Title: LRRC40, Leucine-rich repeat-containing protein 40, Gallus gallus [Q5ZLN0]

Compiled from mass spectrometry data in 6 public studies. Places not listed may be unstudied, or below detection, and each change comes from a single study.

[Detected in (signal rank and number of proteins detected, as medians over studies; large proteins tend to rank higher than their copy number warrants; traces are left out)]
- brain: no. 1400 of 6300 (1 study)
- chondrogenic micromass culture: no. 2700 of 5900 (1 study)
- midbrain: no. 2900 of 5800 (1 study)
- liver: no. 2900 of 5300 (1 study)
- DT40 cells: no. 3500 of 6100 (1 study)
- bursa of Fabricius (Gallus gallus with Reticuloendotheliosis virus): no. 3600 of 5600 (1 study)

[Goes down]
- chondrogenic micromass cultures from chicken embryonic limb bud chondroprogenitor cells; day 15 vs day 1 of chondrogenic culture: 1.9x (n=3)